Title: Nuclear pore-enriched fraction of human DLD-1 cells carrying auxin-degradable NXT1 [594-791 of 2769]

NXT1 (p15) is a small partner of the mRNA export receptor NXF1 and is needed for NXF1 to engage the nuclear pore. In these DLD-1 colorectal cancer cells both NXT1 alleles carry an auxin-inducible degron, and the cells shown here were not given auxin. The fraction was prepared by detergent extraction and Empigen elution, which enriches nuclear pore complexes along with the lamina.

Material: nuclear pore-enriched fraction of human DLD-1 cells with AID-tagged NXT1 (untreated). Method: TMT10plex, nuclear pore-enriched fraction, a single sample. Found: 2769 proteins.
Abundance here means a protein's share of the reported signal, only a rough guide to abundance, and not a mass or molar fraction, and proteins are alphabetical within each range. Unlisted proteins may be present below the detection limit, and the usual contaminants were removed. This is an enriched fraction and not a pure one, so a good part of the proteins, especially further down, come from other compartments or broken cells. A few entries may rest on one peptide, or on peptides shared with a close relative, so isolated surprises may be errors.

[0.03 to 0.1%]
gene name	accession	name
MSH3	P20585	DNA mismatch repair protein Msh3
VASP	P50552	Vasodilator-stimulated phosphoprotein

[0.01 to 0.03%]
gene name	protein id	protein name	known location
AAAS	Q9NRG9	Aladin	nucleus and nuclear pore complex
ABCE1	P61221	ATP-binding cassette sub-family E member 1	cytoplasm and mitochondrion
ABI1	Q8IZP0	Abl interactor 1	cytoplasm and nucleus
ACAT1	P24752	Acetyl-CoA acetyltransferase, mitochondrial	mitochondrion
ACLY	P53396	ATP-citrate synthase	cytoplasm and cytosol
AFF4	Q9UHB7	AF4/FMR2 family member 4	nucleus and chromosome
AIFM1	O95831	Apoptosis-inducing factor 1, mitochondrial	mitochondrion and cytoplasm
ANAPC1	Q9H1A4	Anaphase-promoting complex subunit 1	
ANK3	Q12955	Ankyrin-3	cytoplasm and cytoskeleton
ARID1B	Q8NFD5	AT-rich interactive domain-containing protein 1B	nucleus
ASPH	Q12797	Aspartyl/asparaginyl beta-hydroxylase	endoplasmic reticulum and sarcoplasmic reticulum membrane
ATP6V1A	P38606	V-type proton ATPase catalytic subunit A	cytoplasm and cytosol
ATXN2	Q99700	Ataxin-2	cytoplasm
BANF1	O75531	Barrier-to-autointegration factor	nucleus and chromosome
CAAP1	Q9H8G2	Caspase activity and apoptosis inhibitor 1	
CABIN1	Q9Y6J0	Calcineurin-binding protein cabin-1	nucleus
CACYBP	Q9HB71	Calcyclin-binding protein	nucleus and cytoplasm
CAPZA2	P47755	F-actin-capping protein subunit alpha-2	
CBX1	P83916	Chromobox protein homolog 1	nucleus
CBX8	Q9HC52	Chromobox protein homolog 8	nucleus
CC2D1A	Q6P1N0	Coiled-coil and C2 domain-containing protein 1A	cytoplasm and nucleus
CCT4	P50991	T-complex protein 1 subunit delta	cytoplasm and melanosome
CDC73	Q6P1J9	Parafibromin	nucleus
CDK12	Q9NYV4	Cyclin-dependent kinase 12	nucleus
CEP170	Q5SW79	Centrosomal protein of 170 kDa	cytoplasm and cytoskeleton
CEP170B	Q9Y4F5	Centrosomal protein of 170 kDa protein B	cytoplasm and cytoskeleton
CHAF1A	Q13111	Chromatin assembly factor 1 subunit A	nucleus
CHAF1B	Q13112	Chromatin assembly factor 1 subunit B	nucleus and cytoplasm
CHD7	Q9P2D1	Chromodomain-helicase-DNA-binding protein 7	nucleus and nucleolus
CHERP	Q8IWX8	Calcium homeostasis endoplasmic reticulum protein	cytoplasm and perinuclear region
COIL	P38432	Coilin	nucleus and cajal body
CRAT	P43155	Carnitine O-acetyltransferase	endoplasmic reticulum and peroxisome
CSRP2	Q16527	Cysteine and glycine-rich protein 2	nucleus
CTDSPL2	Q05D32	CTD small phosphatase-like protein 2	
DDX27	ENSG00000124228	Probable ATP-dependent RNA helicase DDX27	
DDX42	Q86XP3	ATP-dependent RNA helicase DDX42	cytoplasm and nucleus
DDX47	Q9H0S4	Probable ATP-dependent RNA helicase DDX47	nucleus and nucleolus
DDX50	Q9BQ39	ATP-dependent RNA helicase DDX50	nucleus and nucleolus
DENR	O43583	Density-regulated protein	cytoplasm
DIP2B	Q9P265	Disco-interacting protein 2 homolog B	cell projection and dendrite
DNAJA3	Q96EY1	DnaJ homolog subfamily A member 3, mitochondrial	mitochondrion and cytoplasm
DNAJC2	Q99543	DnaJ homolog subfamily C member 2	nucleus and cytoplasm
DOCK8	Q8NF50	Dedicator of cytokinesis protein 8	cytoplasm and cell membrane
DPYSL2	Q16555	Dihydropyrimidinase-related protein 2	cytoplasm and cytosol
DRG1	Q9Y295	Developmentally-regulated GTP-binding protein 1	nucleus and cytoplasm
EBNA1BP2	Q99848	Probable rRNA-processing protein EBP2	nucleus and nucleolus
EDF1	O60869	Endothelial differentiation-related factor 1	cytoplasm and nucleus
EEF1A2	Q05639	Elongation factor 1-alpha 2	endoplasmic reticulum
EEF1G	P26641	Elongation factor 1-gamma	
EHMT1	Q9H9B1	Histone-lysine N-methyltransferase EHMT1	nucleus and chromosome
EIF2AK2	P19525	Interferon-induced, double-stranded RNA-activated protein kinase	cytoplasm and nucleus
EIF4A3	P38919	Eukaryotic initiation factor 4A-III	nucleus and cytoplasm
EIF5A	P63241	Eukaryotic translation initiation factor 5A-1	cytoplasm and nucleus
ELOA	Q14241	Elongin-A	nucleus
ENAH	Q8N8S7	Protein enabled homolog	cytoplasm and cytoskeleton
ERCC2	P18074	General transcription and DNA repair factor IIH helicase subunit XPD	nucleus and cytoplasm
ERH	P84090	Enhancer of rudimentary homolog	nucleus
ESF1	Q9H501	ESF1 homolog	nucleus and nucleolus
EXOSC8	Q96B26	Exosome complex component RRP43	cytoplasm and nucleus
EZH2	Q15910	Histone-lysine N-methyltransferase EZH2	nucleus
F11R	Q9Y624	Junctional adhesion molecule A	cell junction and tight junction
FAM120A	Q9NZB2	Constitutive coactivator of PPAR-gamma-like protein 1	cytoplasm and cell membrane
FHL2	Q14192	Four and a half LIM domains protein 2	cytoplasm and nucleus
FLII	Q13045	Protein flightless-1 homolog	nucleus and cytoplasm
FRG1	Q14331	Protein FRG1	nucleus and cajal body
FXR1	P51114	RNA-binding protein FXR1	cytoplasm and cytoplasmic ribonucleoprotein granule
GLYR1	Q49A26	Cytokine-like nuclear factor N-PAC	nucleus and chromosome
GNL3	Q9BVP2	Guanine nucleotide-binding protein-like 3	nucleus and nucleolus
GTF3C3	Q9Y5Q9	General transcription factor 3C polypeptide 3	nucleus
HDLBP	Q00341	Vigilin	cytoplasm and nucleus
HMMR	O75330	Hyaluronan mediated motility receptor	cell surface and cytoplasm
HSP90AA1	P07900	Heat shock protein HSP 90-alpha	nucleus and cytoplasm
ILKAP	Q9H0C8	Integrin-linked kinase-associated serine/threonine phosphatase 2C	cytoplasm
IMPDH2	P12268	Inosine-5'-monophosphate dehydrogenase 2	cytoplasm and nucleus
ITPR3	Q14573	Inositol 1,4,5-trisphosphate-gated calcium channel ITPR3	endoplasmic reticulum and cytoplasmic vesicle
KDM1B	Q8NB78	Lysine-specific histone demethylase 2	nucleus and chromosome
KDM5A	P29375	Lysine-specific demethylase 5A	nucleus and nucleolus
KIFC1	Q9BW19	Kinesin-like protein KIFC1	nucleus and cytoplasm
LEO1	Q8WVC0	RNA polymerase-associated protein LEO1	nucleus
LRRC59	Q96AG4	Leucine-rich repeat-containing protein 59	microsome membrane and endoplasmic reticulum
LSR	Q86X29	Lipolysis-stimulated lipoprotein receptor	cell membrane and cell junction
LUC7L2	Q9Y383	Putative RNA-binding protein Luc7-like 2	nucleus and nucleoplasm
MAD1L1	Q9Y6D9	Mitotic spindle assembly checkpoint protein MAD1	nucleus and chromosome
MAGI1	Q96QZ7	Membrane-associated guanylate kinase, WW and PDZ domain-containing protein 1	cell junction and tight junction
MAGI3	Q5TCQ9	Membrane-associated guanylate kinase, WW and PDZ domain-containing protein 3	cell membrane and cell junction
MAP1S	Q66K74	Microtubule-associated protein 1S	nucleus and cytoplasm
MATR3	P43243	Matrin-3	nucleus
MED13	Q9UHV7	Mediator of RNA polymerase II transcription subunit 13	nucleus
MED16	Q9Y2X0	Mediator of RNA polymerase II transcription subunit 16	nucleus
MED23	Q9ULK4	Mediator of RNA polymerase II transcription subunit 23	nucleus
MFAP1	P55081	Microfibrillar-associated protein 1	nucleus
MGA	Q8IWI9	MAX gene-associated protein	nucleus
MIOS	Q9NXC5	GATOR2 complex protein MIOS	lysosome
MLLT3	P42568	Protein AF-9	nucleus and chromosome
MPP7	Q5T2T1	MAGUK p55 subfamily member 7	membrane and lateral cell membrane
MTCL1	Q9Y4B5	Microtubule cross-linking factor 1	lateral cell membrane and apical cell membrane
MTDH	Q86UE4	Protein LYRIC	endoplasmic reticulum and nucleus
MTHFD2	P13995	Bifunctional methylenetetrahydrofolate dehydrogenase/cyclohydrolase, mitochondrial	mitochondrion
MTUS1	Q9ULD2	Microtubule-associated tumor suppressor 1	mitochondrion and Golgi
MYBBP1A	Q9BQG0	Myb-binding protein 1A	cytoplasm and nucleus
MYL12B	O14950	Myosin regulatory light chain 12B	
MYOF	Q9NZM1	Myoferlin	cell membrane and nucleus
NCKAP1	Q9Y2A7	Nck-associated protein 1	cell membrane and cell projection
NDC1	Q9BTX1	Nucleoporin NDC1	nucleus and nuclear pore complex
NOS1AP	O75052	Carboxyl-terminal PDZ ligand of neuronal nitric oxide synthase protein	cell projection and filopodium
NUFIP2	Q7Z417	FMR1-interacting protein NUFIP2	nucleus and cytoplasm
NUP43	Q8NFH3	Nucleoporin Nup43	chromosome and centromere
ORC2	Q13416	Origin recognition complex subunit 2	nucleus
PABPC1	P11940	Polyadenylate-binding protein 1	cytoplasm and stress granule
PALS1	Q8N3R9	Protein PALS1	Golgi and cell membrane
PARD3	Q8TEW0	Partitioning defective 3 homolog	cytoplasm and endomembrane system
PHF2	O75151	Lysine-specific demethylase PHF2	nucleus and nucleolus
PKP4	Q99569	Plakophilin-4	cell junction and desmosome
PNPT1	Q8TCS8	Polyribonucleotide nucleotidyltransferase 1, mitochondrial	cytoplasm and mitochondrion
POP1	Q99575	Ribonucleases P/MRP protein subunit POP1	nucleus and nucleolus
PPIA	P62937	Peptidyl-prolyl cis-trans isomerase A	cytoplasm and secreted
PPIH	O43447	Peptidyl-prolyl cis-trans isomerase H	nucleus and cytoplasm
PPIL1	Q9Y3C6	Peptidyl-prolyl cis-trans isomerase-like 1	nucleus
PRKAR2A	P13861	cAMP-dependent protein kinase type II-alpha regulatory subunit	cytoplasm and cell membrane
PRPF3	O43395	U4/U6 small nuclear ribonucleoprotein Prp3	nucleus
PRRC2C	Q9Y520	Protein PRRC2C	cytoplasm and stress granule
PTPRK	Q15262	Receptor-type tyrosine-protein phosphatase kappa	cell junction and adherens junction
PWP1	Q13610	Periodic tryptophan protein 1 homolog	nucleus and nucleolus
RACGAP1	Q9H0H5	Rac GTPase-activating protein 1	nucleus and cytoplasm
RAN	P62826	GTP-binding nuclear protein Ran	nucleus and cytoplasm
RBM15B	Q8NDT2	Putative RNA-binding protein 15B	nucleus and nucleoplasm
RBPJ	Q06330	Recombining binding protein suppressor of hairless	nucleus and cytoplasm
RCL1	Q9Y2P8	RNA 3'-terminal phosphate cyclase-like protein	nucleus and nucleolus
RFC4	P35249	Replication factor C subunit 4	nucleus
RGPD5	Q99666	RANBP2-like and GRIP domain-containing protein 5/6	cytoplasm
RING1	Q06587	E3 ubiquitin-protein ligase RING1	nucleus
RPA1	P27694	Replication protein A 70 kDa DNA-binding subunit	nucleus and pml body
RPL10A	P62906	Large ribosomal subunit protein uL1	cytoplasm
RPL5	P46777	Large ribosomal subunit protein uL18	cytoplasm and nucleus
RPL6	Q02878	Large ribosomal subunit protein eL6	cytoplasm and cytosol
RPS19	P39019	Small ribosomal subunit protein eS19	cytoplasm and nucleus
RPS3	P23396	Small ribosomal subunit protein uS3	cytoplasm and nucleus
RPS9	P46781	Small ribosomal subunit protein uS4	cytoplasm and nucleus
RREB1	Q92766	Ras-responsive element-binding protein 1	nucleus
RRP8	O43159	Ribosomal RNA-processing protein 8	nucleus and nucleolus
RSBN1L	Q6PCB5	Lysine-specific demethylase RSBN1L	nucleus
RSRC2	Q7L4I2	Arginine/serine-rich coiled-coil protein 2	
RUNX2	Q13950	Runt-related transcription factor 2	nucleus and cytoplasm
SCAF11	Q99590	Protein SCAF11	nucleus
SCRIB	Q14160	Protein scribble homolog	cell membrane and cell junction
SETD1A	O15047	Histone-lysine N-methyltransferase SETD1A	nucleus and chromosome
SH3D19	Q5HYK7	SH3 domain-containing protein 19	cytoplasm and nucleus
SHMT2	P34897	Serine hydroxymethyltransferase, mitochondrial	mitochondrion and cytoplasm
SHROOM3	Q8TF72	Protein Shroom3	cell junction and adherens junction
SKP1	P63208	S-phase kinase-associated protein 1	
SMARCB1	Q12824	SWI/SNF-related matrix-associated actin-dependent regulator of chromatin subfamily B member 1	nucleus
SMARCD1	Q96GM5	SWI/SNF-related matrix-associated actin-dependent regulator of chromatin subfamily D member 1	nucleus
SNRPA1	P09661	U2 small nuclear ribonucleoprotein A'	nucleus
SNRPD2	P62316	Small nuclear ribonucleoprotein Sm D2	cytoplasm and cytosol
SPECC1L	Q69YQ0	Cytospin-A	cytoplasm and cytoskeleton
SREK1	Q8WXA9	Splicing regulatory glutamine/lysine-rich protein 1	nucleus
SRSF1	Q07955	Serine/arginine-rich splicing factor 1	cytoplasm and nucleus
SUMO1	P63165	Small ubiquitin-related modifier 1	nucleus and cytoplasm
SUN1	O94901	SUN domain-containing protein 1	nucleus
TACSTD2	P09758	Tumor-associated calcium signal transducer 2	membrane
TAF1	P21675	Transcription initiation factor TFIID subunit 1	nucleus
TAF4	O00268	Transcription initiation factor TFIID subunit 4	nucleus
TGFBI	Q15582	Transforming growth factor-beta-induced protein ig-h3	secreted and extracellular space
THYN1	Q9P016	Thymocyte nuclear protein 1	nucleus
TMEM209	Q96SK2	Transmembrane protein 209	membrane and nucleus
TOX4	O94842	TOX high mobility group box family member 4	nucleus and chromosome
TRIP12	Q14669	E3 ubiquitin-protein ligase TRIP12	nucleus and nucleoplasm
TUBB4B	P68371	Tubulin beta-4B chain	cytoplasm and cytoskeleton
TXLNA	P40222	Alpha-taxilin	
U2SURP	O15042	U2 snRNP-associated SURP motif-containing protein	nucleus
UBP1	Q9NZI7	Upstream-binding protein 1	nucleus
UIMC1	Q96RL1	BRCA1-A complex subunit RAP80	nucleus
UTP20	O75691	Small subunit processome component 20 homolog	nucleus and nucleolus
UTP25	Q68CQ4	U3 small nucleolar RNA-associated protein 25 homolog	nucleus and nucleolus
VAPA	Q9P0L0	Vesicle-associated membrane protein-associated protein A	endoplasmic reticulum and cell membrane
VCP	P55072	Transitional endoplasmic reticulum ATPase	cytoplasm and cytosol
VIRMA	Q69YN4	Protein virilizer homolog	nucleus and nucleoplasm
VRK2	Q86Y07	Serine/threonine-protein kinase VRK2	cytoplasm and endoplasmic reticulum
WAC	Q9BTA9	WW domain-containing adapter protein with coiled-coil	nucleus
WAPL	Q7Z5K2	Wings apart-like protein homolog	nucleus and chromosome
WDR89	Q96FK6	WD repeat-containing protein 89	
WIPF2	Q8TF74	WAS/WASL-interacting protein family member 2	cytoplasm and cytoskeleton
WIZ	O95785	Protein Wiz	nucleus
XPC	Q01831	DNA repair protein complementing XP-C cells	nucleus and chromosome
YARS2	Q9Y2Z4	Tyrosine--tRNA ligase, mitochondrial	mitochondrion
YEATS2	Q9ULM3	YEATS domain-containing protein 2	nucleus
YTHDC2	Q9H6S0	3'-5' RNA helicase YTHDC2	cytoplasm and perinuclear region
YY1	P25490	Transcriptional repressor protein YY1	nucleus
ZC3H4	Q9UPT8	Zinc finger CCCH domain-containing protein 4	chromosome
ZC3HAV1	Q7Z2W4	Zinc finger CCCH-type antiviral protein 1	cytoplasm and nucleus
ZC3HC1	Q86WB0	Zinc finger C3HC-type protein 1	nucleus
ZMYM3	Q14202	Zinc finger MYM-type protein 3	nucleus
ZNF217	O75362	Zinc finger protein 217	nucleus
ZNF318	Q5VUA4	Zinc finger protein 318	nucleus
ZNF592	Q92610	Zinc finger protein 592	nucleus
ZNF687	Q8N1G0	Zinc finger protein 687	cytoplasm and nucleus